## Proteome of Aeromonas bestiarum cells grown on glucose in minimal medium (1 to 341 of 1366)

Aeromonas bestiarum DSM 13956, a freshwater gammaproteobacterium often found in non-chlorinated drinking water systems, was grown aerobically in M9 minimal salts medium with glucose as the carbon source. Cells were harvested at the growth plateau, lysed with detergent, glass beads and sonication, and their proteins were digested and analysed by label-free shotgun proteomics.

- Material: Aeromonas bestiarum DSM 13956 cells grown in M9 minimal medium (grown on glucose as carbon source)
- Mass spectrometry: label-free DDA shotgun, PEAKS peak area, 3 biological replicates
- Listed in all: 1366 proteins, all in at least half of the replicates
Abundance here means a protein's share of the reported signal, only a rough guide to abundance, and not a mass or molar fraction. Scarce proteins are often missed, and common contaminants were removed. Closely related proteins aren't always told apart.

gene	protein_id	name	amount (ppm)
gap	A0A291TZV8	Glyceraldehyde-3-phosphate dehydrogenase	55000
lamB	A0A291U707	Maltoporin	50000
CK910_21910	A0A291U5Q7	Porin OmpA	47000
CK910_06940	A0A291TYX4	Outer membrane protein OmpW	39000
metQ	A0A291TVK1	Lipoprotein	34000
tuf	A0A291TYN0	Elongation factor Tu	33000
CK910_13005	A0A291U1U9	Porin	33000
CK910_21905	A0A291U5R8	Porin OmpA	31000
CK910_01070	A0A291TVE9	Fructose-bisphosphate aldolase	19000
CK910_19205	A0A291U511	Alkyl hydroperoxide reductase C	16000
eno	A0A291TW56	Enolase	15000
CK910_17905	A0A291U4M6	DNA-binding protein HU-beta	13000
ilvE	A0A291TXS3	Branched-chain-amino-acid aminotransferase	11000
glnA	A0A291TX90	Glutamine synthetase	9300
rpoA	A0A291TWY7	DNA-directed RNA polymerase subunit alpha	9100
dnaK	A0A291U1E9	Chaperone protein DnaK	9100
CK910_11760	A0A291U113	Pyruvate kinase	8800
CK910_22675	A0A291U669	Uncharacterized protein	8800
ilvC	A0A291TXL9	Ketol-acid reductoisomerase (NADP(+))	8500
btuB	A0A291TXG7	Vitamin B12 transporter BtuB	7500
CK910_22695	A0A291U754	Acetolactate synthase AlsS	7300
mdh	A0A291TW78	Malate dehydrogenase	7200
prs	A0A291U105	Ribose-phosphate pyrophosphokinase	7000
rpsF	A0A291TVS1	30S ribosomal protein S6	6500
CK910_23180	A0A291U6F2	Autotransporter	6000
CK910_14655	A0A291U2E6	Oligopeptide ABC transporter substrate-binding protein OppA	5700
CK910_05050	A0A291TY84	Lipase	5700
pgk	A0A291TW01	Phosphoglycerate kinase	5500
hfq	A0A291TV43	RNA-binding protein Hfq	5400
CK910_18810	A0A291U4S1	30S ribosomal protein S1	5400
CK910_08680	A0A291TZQ0	DNA-binding protein HU-alpha	4700
groL	A0A291TVH4	Chaperonin GroEL	4600
clpB	A0A291TY56	Chaperone protein ClpB	4500
CK910_01345	A0A291TVQ1	Alkylhydroperoxidase	4400
CK910_13565	A0A291U2L1	2-oxoglutarate reductase	4400
pflB	A0A291U2U3	Formate acetyltransferase	4400
CK910_23515	A0A291U6S7	Peptidyl-prolyl cis-trans isomerase	4300
glyA	A0A291U0L3	Serine hydroxymethyltransferase	4300
CK910_07005	A0A291TYV9	UPF0265 protein CK910_07005	4100
CK910_08840	A0A291TZC6	Cytochrome d terminal oxidase subunit 1	4100
CK910_07940	A0A291TZD4	Outer membrane channel protein TolC	4000
CK910_20860	A0A291U5U2	Isocitrate dehydrogenase	4000
CK910_23115	A0A291U7C7	DNA starvation/stationary phase protection protein	4000
CK910_20405	A0A291U5K7	Alkyl hydroperoxide reductase C	4000
CK910_11735	A0A291U0Y3	NAD-dependent malic enzyme	3800
CK910_13715	A0A291U1X8	Channel protein TolC	3800
rplA	A0A291TYL4	50S ribosomal protein L1	3800
tig	A0A291U3S4	Trigger factor	3800
tsf	A0A291U605	Elongation factor Ts	3700
CK910_15860	A0A291U3B8	PrkA family serine protein kinase	3600
groES	A0A291TVQ3	Co-chaperonin GroES	3500
cysK	A0A291U1A7	Cysteine synthase	3500
dapA	A0A291TYQ1	4-hydroxy-tetrahydrodipicolinate synthase	3500
gpmI	A0A291TWU8	2 3-bisphosphoglycerate-independent phosphoglycerate mutase	3400
serC	A0A291U3V4	Phosphoserine aminotransferase	3400
CK910_19345	A0A291U508	Flagellin	3400
fusA	A0A291TYE2	Elongation factor G	3300
raiA	A0A291U5V5	Ribosomal subunit interface protein	3200
CK910_02045	A0A291TWB0	Ornithine carbamoyltransferase	3200
CK910_11825	A0A291U0X4	Phosphoenolpyruvate-protein phosphotransferase	3200
rpsJ	A0A291TX62	30S ribosomal protein S10	3100
rplE	A0A291TX69	50S ribosomal protein L5	3100
htpG	A0A291U405	Chaperone protein HtpG	3100
pgi	A0A291TX57	Glucose-6-phosphate isomerase	3100
rpsH	A0A291TWR9	30S ribosomal protein S8	3000
CK910_10585	A0A291U0Q1	Dipeptidase PepE	3000
CK910_22470	A0A291U5R4		3000
metK	A0A291U139	S-adenosylmethionine synthase	3000
CK910_05865	A0A291TXS9	Putrescine-binding periplasmic protein	2900
gldA	A0A291TY93	Glycerol dehydrogenase	2900
atpC	A0A291U7Q7	ATP synthase epsilon chain	2800
lpdA	A0A291TZD1	Dihydrolipoyl dehydrogenase	2700
pyk	A0A291U5R3	Pyruvate kinase	2600
CK910_10745	A0A291U0I5	Serine-type D-Ala-D-Ala carboxypeptidase	2400
rpsP	A0A291TWI8	30S ribosomal protein S16	2400
rplI	A0A291TWF2	50S ribosomal protein L9	2400
CK910_17310	A0A291U409	Long-chain fatty acid transporter	2300
pdxJ	A0A291TVC9	Pyridoxine 5'-phosphate synthase	2300
bamA	A0A291U618	Outer membrane protein assembly factor BamA	2300
glpK	A0A291U572	Glycerol kinase	2300
tpiA	A0A291U3C0	Triosephosphate isomerase	2200
CK910_21055	A0A291U5A9	Superoxide dismutase	2200
CK910_04575	A0A291TXP6	Glutathione-disulfide reductase	2200
CK910_14595	A0A291U343	GrxA family glutaredoxin	2200
CK910_17900	A0A291U802	Peptidylprolyl isomerase	2100
CK910_12895	A0A291U724	Uncharacterized protein	2100
purA	A0A291U143	Adenylosuccinate synthetase	2100
CK910_09630	A0A291TZZ0	Zn-dependent exopeptidase M28	2100
luxS	A0A291TWG0	S-ribosylhomocysteine lyase	2000
clpP	A0A291U706	ATP-dependent Clp protease proteolytic subunit	2000
argB	A0A291TW35	Acetylglutamate kinase	2000
rpsM	A0A291TX61	30S ribosomal protein S13	2000
pal	A0A291TZM5	Peptidoglycan-associated protein	1900
leuB	A0A291TVC4	3-isopropylmalate dehydrogenase	1900
CK910_12930	A0A291U1U5	Amino acid ABC transporter substrate-binding protein	1900
ccoO	A0A291U3K6	Cytochrome-c oxidase cbb3-type subunit II	1900
rplL	A0A291TYD2	50S ribosomal protein L7/L12	1800
argG	A0A291TWS4	Argininosuccinate synthase	1800
maeA	A0A291U683	NAD-dependent malic enzyme	1800
dapD	A0A291U628	2 3 4 5-tetrahydropyridine-2 6-dicarboxylate N-succinyltransferase	1800
CK910_00530	A0A291TVM4	Acetolactate synthase	1800
CK910_12075	A0A291U1E1	DNA-binding protein	1800
rpsS	A0A291TWS8	30S ribosomal protein S19	1800
asd	A0A291U337	Aspartate-semialdehyde dehydrogenase	1800
CK910_18900	A0A291U4N6	RNA-binding protein	1800
sucD	A0A291U344	Succinate--CoA ligase	1700
adk	A0A291U463	Adenylate kinase	1700
CK910_00455	A0A291TVY6	Uncharacterized protein	1700
CK910_10865	A0A291U0D6	Nitroreductase	1700
CK910_07165	A0A291TYF4	Periplasmic serine endoprotease DegP-like	1700
nqrA	A0A291U6Q4	Na(+)-translocating NADH-quinone reductase subunit A	1700
CK910_10970	A0A291U0E3	Fumarate reductase iron-sulfur subunit	1700
CK910_22030	A0A291U5U9	Peptidyl-prolyl cis-trans isomerase	1600
ihfB	A0A291U3Y8	Integration host factor subunit beta	1600
CK910_12040	A0A291U1T9	Gamma-glutamylputrescine oxidoreductase	1600
rpsB	A0A291U6K3	30S ribosomal protein S2	1600
CK910_01270	A0A291TVI5	DNA-directed RNA polymerase subunit delta	1600
CK910_19270	A0A291U520	Glutathione S-transferase	1600
CK910_09785	A0A291TZU1	Cold-shock protein	1500
CK910_15040	A0A291U2U9	Type VI secretion system-associated FHA domain protein TagH	1500
CK910_09335	A0A291TZK0	Sulfurtransferase	1500
CK910_09910	A0A291U030	Cytosol nonspecific dipeptidase	1500
nqrC	A0A291U6T9	Na(+)-translocating NADH-quinone reductase subunit C	1500
CK910_11820	A0A291U123	PTS glucose transporter subunit IIA	1500
acnB	A0A291TYV0	Aconitate hydratase B	1500
glgC	A0A291TYZ9	Glucose-1-phosphate adenylyltransferase	1500
budA	A0A291U6E7	Alpha-acetolactate decarboxylase	1400
CK910_04410	A0A291TXM8	Universal stress protein	1400
rpmC	A0A291TWM3	50S ribosomal protein L29	1400
argH	A0A291TWH4	Argininosuccinate lyase	1400
gspG	A0A291TWC8	Type II secretion system core protein G	1300
CK910_12840	A0A291U1K1	Isocitrase	1300
rplX	A0A291TX63	50S ribosomal protein L24	1300
CK910_07205	A0A291TZ08	Stringent starvation protein A	1300
ppa	A0A291U021	Inorganic pyrophosphatase	1200
CK910_12605	A0A291U1G6	Cold-shock protein	1200
rpsE	A0A291TX75	30S ribosomal protein S5	1200
CK910_16640	A0A291U3R4	GlyGly-CTERM sorting domain-containing protein	1200
CK910_07090	A0A291TYX2	Ribosome hibernation promoting factor	1200
CK910_01725	A0A291TWK5	Arginine ABC transporter substrate-binding protein	1200
CK910_07230	A0A291TZA5	LppC family lipoprotein	1200
ndk	A0A291U4E6	Nucleoside diphosphate kinase	1200
cysI	A0A291U0F6	Sulfite reductase	1100
rplJ	A0A291TYP1	50S ribosomal protein L10	1100
gltA	A0A291U2T3	Citrate synthase	1100
rraA	A0A291TY06	Regulator of ribonuclease activity A	1100
CK910_11920	A0A291U0P3	META domain-containing protein	1100
CK910_18125	A0A291U4S3	TonB-dependent receptor	1100
hldD	A0A291U6V5	ADP-L-glycero-D-manno-heptose-6-epimerase	1100
CK910_16680	A0A291U3M9	Phosphohistidine phosphatase	1100
tolB	A0A291U056	Tol-Pal system protein TolB	1100
nagB	A0A291U4P9	Glucosamine-6-phosphate deaminase	1100
purC	A0A291U780	Phosphoribosylaminoimidazole-succinocarboxamide synthase	1100
CK910_10975	A0A291U0W1	Fumarate reductase flavoprotein subunit	1100
CK910_14235	A0A291U2I0	UMP phosphatase	1100
nuoI	A0A291U4W6	NADH-quinone oxidoreductase subunit I	1100
CK910_14640	A0A291U1Y9	Aldehyde-alcohol dehydrogenase	1100
pfkA	A0A291U3D1	ATP-dependent 6-phosphofructokinase	1100
gabT	A0A291U1D1	4-aminobutyrate--2-oxoglutarate transaminase	1100
ihfA	A0A291U384	Integration host factor subunit alpha	1000
CK910_05830	A0A291TY54	2-hydroxyacid dehydrogenase	1000
ygbF	A0A291TZF6	Cell division coordinator CpoB	1000
trpS	A0A291U0Z2	Tryptophan--tRNA ligase	1000
CK910_19600	A0A291U526	Maltodextrin-binding protein	1000
nusG	A0A291TY85	Transcription termination/antitermination protein NusG	990
CK910_15330	A0A291U2K9	AMP-dependent synthetase	980
CK910_07200	A0A291TYZ1	Cytochrome c1	980
grpE	A0A291U147	Protein GrpE	970
argD	A0A291U0J1	Acetylornithine aminotransferase	970
pnp	A0A291U067	Polyribonucleotide nucleotidyltransferase	960
CK910_01180	A0A291TW19	Glutamine ABC transporter substrate-binding protein	950
CK910_03060	A0A291TWP7	MSHA biogenesis protein MshA	950
trxB	A0A291U2W3	Thioredoxin reductase	940
CK910_18075	A0A291U433	Phospho-2-dehydro-3-deoxyheptonate aldolase	930
CK910_02535	A0A291U6P5	NADP-dependent 3-hydroxy acid dehydrogenase	920
hpt	A0A291U027	Hypoxanthine phosphoribosyltransferase	920
ilvD	A0A291TXS2	Dihydroxy-acid dehydratase	910
bamC	A0A291TVE1	Outer membrane protein assembly factor BamC	900
gcvP	A0A291U5C1	Glycine dehydrogenase (decarboxylating)	890
CK910_07915	A0A291TZ04	TIGR00153 family protein	890
CK910_05020	A0A291TXY1	Thioredoxin	890
glmM	A0A291U0L2	Phosphoglucosamine mutase	880
CK910_03170	A0A291TWS2	Carbonic anhydrase	870
CK910_23485	A0A291U720	Bifunctional metallophosphatase/5'-nucleotidase	860
acs	A0A291U0K7	Acetyl-coenzyme A synthetase	850
minE	A0A291U3R9	Cell division topological specificity factor	840
accB	A0A291U0I0	Biotin carboxyl carrier protein of acetyl-CoA carboxylase	840
tkt	A0A291U130	Transketolase	830
CK910_01155	A0A291TVZ4	S9 family peptidase	830
gcvT	A0A291U4H6	Aminomethyltransferase	830
CK910_00705	A0A291TVL6	Porin	820
nqrF	A0A291U6N2	Na(+)-translocating NADH-quinone reductase subunit F	820
speA	A0A291U509	Biosynthetic arginine decarboxylase	810
CK910_15015	A0A291U2K2	Type VI secretion system contractile sheath small subunit	800
seqA	A0A291U4N9	Negative modulator of initiation of replication	800
CK910_16895	A0A291U3P5	Glutathione S-transferase	800
CK910_10215	A0A291U0S6	Chemotaxis protein	800
CK910_21685	A0A291U670	Thioredoxin	800
CK910_20150	A0A291U4W1	Endo/exonuclease/phosphatase domain-containing protein	780
CK910_09640	A0A291TZP9	DUF469 domain-containing protein	780
CK910_03720	A0A291TXB1	Cytochrome c4	770
glnS	A0A291U5E6	Glutamine--tRNA ligase	770
CK910_20415	A0A291U597	Hemolysin	770
CK910_06520	A0A291TYA6	Phosphoenolpyruvate--glycerone phosphotransferase	750
CK910_02700	A0A291TWU4	Heme biosynthesis operon protein HemX	750
rplD	A0A291TX73	50S ribosomal protein L4	730
valS	A0A291TZB6	Valine--tRNA ligase	730
proA	A0A291U0C1	Gamma-glutamyl phosphate reductase	730
CK910_19350	A0A291U5E4	Flagellin	720
CK910_00050	A0A291TVE5	MliC domain-containing protein	710
lpp	A0A291U644	Major outer membrane lipoprotein Lpp	700
nuoC	A0A291U4A2	NADH-quinone oxidoreductase subunit C/D	700
asnS	A0A291U5P0	Asparagine--tRNA ligase	700
CK910_09625	A0A291U0H7	PLP-dependent aminotransferase family protein	690
CK910_08810	A0A291U6Y5	Uncharacterized protein	690
CK910_06510	A0A291TYY3	Dihydroxyacetone kinase subunit DhaK	690
CK910_03850	A0A291TXN9	Aldehyde dehydrogenase PuuC	670
CK910_05095	A0A291U6T2	Leucine ABC transporter subunit substrate-binding protein LivK	670
CK910_13690	A0A291U202	Glutamate synthase small subunit	660
pheS	A0A291U3K4	Phenylalanine--tRNA ligase alpha subunit	650
dhaL	A0A291TYH7	Dihydroxyacetone kinase subunit L	650
CK910_13740	A0A291U212	Uncharacterized protein	640
CK910_04635	A0A291TX70	Heat-shock protein	640
atpA	A0A291TY48	ATP synthase subunit alpha	640
CK910_23565	A0A291U7K0	UDP-glucose 6-dehydrogenase	640
CK910_11830	A0A291U0V6	HPr family phosphocarrier protein	640
CK910_22400	A0A291U6H0	Uncharacterized protein	630
CK910_00525	A0A291TV70	Phosphate acetyltransferase	630
lysS	A0A291TZT7	Lysine--tRNA ligase	630
CK910_16590	A0A291U3N3	Carboxy terminal-processing peptidase	620
petA	A0A291TYL9	Ubiquinol-cytochrome c reductase iron-sulfur subunit	610
CK910_21060	A0A291U5V6	Uncharacterized protein	610
nusA	A0A291TZZ2	Transcription termination/antitermination protein NusA	610
deoD	A0A291TZQ5	Purine nucleoside phosphorylase DeoD-type	600
CK910_02230	A0A291TWK3	Bifunctional 2' 3'-cyclic-nucleotide 2'-phosphodiesterase/3'-nucleotidase	600
CK910_01255	A0A291TVR7	Carbonate dehydratase	600
purE	A0A291TX68	N5-carboxyaminoimidazole ribonucleotide mutase	600
CK910_19665	A0A291U4E5	Phospho-2-dehydro-3-deoxyheptonate aldolase	600
rplM	A0A291TZ94	50S ribosomal protein L13	590
rmf	A0A291U876	Ribosome modulation factor	580
rpmD	A0A291TWL1	50S ribosomal protein L30	580
atpD	A0A291TXF3	ATP synthase subunit beta	570
guaA	A0A291U4Q3	GMP synthase [glutamine-hydrolyzing]	570
CK910_14850	A0A291U2R2	Aspartokinase	570
CK910_02225	A0A291TW38	Glycine zipper 2TM domain-containing protein	560
CK910_01530	A0A291TVS9	Nitrogen regulatory protein P-II	560
CK910_09955	A0A291U0D4	Universal stress protein	560
CK910_16280	A0A291U3F6	Aldehyde-activating protein	550
rpsG	A0A291TYQ2	30S ribosomal protein S7	550
CK910_00060	A0A291TVG8	cAMP-activated global transcriptional regulator CRP	550
pyrH	A0A291U623	Uridylate kinase	540
cysS	A0A291U226	Cysteine--tRNA ligase	540
CK910_15510	A0A291U326	Succinate dehydrogenase flavoprotein subunit	540
CK910_20995	A0A291U5J2	Adenylosuccinate lyase	530
upp	A0A291U161	Uracil phosphoribosyltransferase	520
glpT	A0A291U4Q8	Glycerol-3-phosphate transporter	520
astB	A0A291U0X7	N-succinylarginine dihydrolase	520
cysC	A0A291TZZ4	Adenylyl-sulfate kinase	520
hisG	A0A291U3U8	ATP phosphoribosyltransferase	510
CK910_22475	A0A291U6L7	Transcriptional regulator	510
CK910_09795	A0A291U085	Methyl-accepting chemotaxis protein	500
rplY	A0A291U3X4	50S ribosomal protein L25	490
CK910_15965	A0A291U395	Phasin family protein	490
CK910_13695	A0A291U1U3	Glutamate synthase large subunit	490
purH	A0A291TVB5	Bifunctional purine biosynthesis protein PurH	490
CK910_06160	A0A291TY35	NAD(P) transhydrogenase subunit alpha	490
kdsA	A0A291U0K4	2-dehydro-3-deoxyphosphooctonate aldolase	480
CK910_01065	A0A291TVW8	FAD-dependent oxidoreductase	480
CK910_13015	A0A291U2B6	Aminotransferase	480
CK910_01335	A0A291TWD3	Alkene reductase	480
rpsC	A0A291TXH0	30S ribosomal protein S3	480
CK910_00625	A0A291TW15	Pullulanase	480
CK910_17415	A0A291U3M2	MarR family transcriptional regulator	470
CK910_15480	A0A291U2C4	Beta-ketoacyl-[acyl-carrier-protein] synthase I	470
CK910_15525	A0A291U353	Dihydrolipoyllysine-residue succinyltransferase component of 2-oxoglutarate dehydrogenase complex	470
CK910_05105	A0A291TXF4	6-phospho-alpha-glucosidase	470
lptD	A0A291TVH0	LPS-assembly protein LptD	470
metB	A0A291TWF7	O-succinylhomoserine (Thiol)-lyase	470
surA	A0A291TVK4	Chaperone SurA	470
CK910_22545	A0A291U6B4	AMP nucleosidase	460
gpt	A0A291TZU0	Xanthine-guanine phosphoribosyltransferase	460
CK910_04255	A0A291TXF7	Mechanosensitive ion channel protein	450
secB	A0A291TXI9	Protein-export protein SecB	450
CK910_18895	A0A291U4R1	Oxidoreductase	450
fabG	A0A291U3M5	3-oxoacyl-[acyl-carrier-protein] reductase	450
rplV	A0A291TX13	50S ribosomal protein L22	440
rplK	A0A291TY70	50S ribosomal protein L11	440
CK910_10030	A0A291TZW1	Cytochrome C biogenesis protein CcsA	440
atpH	A0A291TXW3	ATP synthase subunit delta	440
nuoB	A0A291U4C7	NADH-quinone oxidoreductase subunit B	440
ppc	A0A291TWH0	Phosphoenolpyruvate carboxylase	430
rpmE	A0A291TY89	50S ribosomal protein L31	430
CK910_06760	A0A291TYD1	Ligand-gated channel protein	430
CK910_21075	A0A291U611	DsbE family thiol:disulfide interchange protein	420
metF	A0A291TYF8	Methylenetetrahydrofolate reductase	420
mscL	A0A291U127	Large-conductance mechanosensitive channel	420
atpF	A0A291TXA0	ATP synthase subunit b	420
leuD	A0A291TVN7	3-isopropylmalate dehydratase small subunit	420
yajC	A0A291U4E7	Sec translocon accessory complex subunit YajC	420
potA	A0A291TYM6	Spermidine/putrescine import ATP-binding protein PotA	420
CK910_19275	A0A291U469	Uncharacterized protein	420
trpA	A0A291U1K2	Tryptophan synthase alpha chain	410
rpsO	A0A291U079	30S ribosomal protein S15	410
bamB	A0A291U4V9	Outer membrane protein assembly factor BamB	410
purM	A0A291U1S7	Phosphoribosylformylglycinamidine cyclo-ligase	410
rplC	A0A291TWY2	50S ribosomal protein L3	410
gshA	A0A291TVM6	Glutamate--cysteine ligase	410
CK910_16525	A0A291U359	Universal stress protein UspE	410
astD	A0A291U0Y8	N-succinylglutamate 5-semialdehyde dehydrogenase	410
CK910_01425	A0A291TW30	Peptidase M16	410
CK910_12415	A0A291U0Y4	Type 1 glutamine amidotransferase	410
CK910_15045	A0A291U2G8	Type VI secretion system lipoprotein TssJ	400
CK910_21705	A0A291U5C3	Uncharacterized protein	400
CK910_12250	A0A291U0V3	Efflux transporter periplasmic adaptor subunit	400
frr	A0A291U695	Ribosome-recycling factor	400
CK910_12995	A0A291U1V4	DUF2057 domain-containing protein	390
carA	A0A291U264	Carbamoyl-phosphate synthase small chain	390
CK910_23095	A0A291U6E1	Thioredoxin domain-containing protein	390
rplR	A0A291TXF9	50S ribosomal protein L18	380
CK910_18755	A0A291U4R0	DNA-binding protein	380
CK910_00040	A0A291TVG6	Phosphoribulokinase	380
rplF	A0A291TX00	50S ribosomal protein L6	380
CK910_05565	A0A291TY88	Porin OmpA	380
tyrA	A0A291U5A8	T-protein	370
rpe	A0A291U0W6	Ribulose-phosphate 3-epimerase	370
CK910_15310	A0A291U294	OmpA-like domain-containing protein	370
CK910_03065	A0A291TWY1	MSHA biogenesis protein MshB	370
CK910_20670	A0A291U5R2	Uridine phosphorylase	360
fabV	A0A291U288	Enoyl-[acyl-carrier-protein] reductase	360
CK910_01730	A0A291TW41	Arginine ABC transporter ATP-binding protein ArtP	360
rplB	A0A291TWR3	50S ribosomal protein L2	360
proC	A0A291TZS5	Pyrroline-5-carboxylate reductase	360
pyrD	A0A291U363	Dihydroorotate dehydrogenase (quinone)	360
CK910_04150	A0A291TXT7	Uncharacterized protein	360
CK910_07585	A0A291TZ05	L-asparaginase 2	360
fabD	A0A291U3A8	Malonyl CoA-acyl carrier protein transacylase	360
bamD	A0A291TYK3	Outer membrane protein assembly factor BamD	360
CK910_15020	A0A291U2F8	Type VI secretion system contractile sheath large subunit	360
gmhA	A0A291U5A7	Phosphoheptose isomerase	360
CK910_02505	A0A291TWE9	O-acetylhomoserine aminocarboxypropyltransferase	350
CK910_00505	A0A291TVQ2	Thioredoxin peroxidase	350

Glycolytic enzymes such as glyceraldehyde-3-phosphate dehydrogenase, fructose-bisphosphate aldolase, enolase and pyruvate kinase rank near the top, alongside outer membrane porins (maltoporin, OmpA, OmpW) and elongation factor Tu. Enzymes of branched-chain amino acid synthesis (IlvE, IlvC) are prominent, as expected for a medium that supplies no amino acids.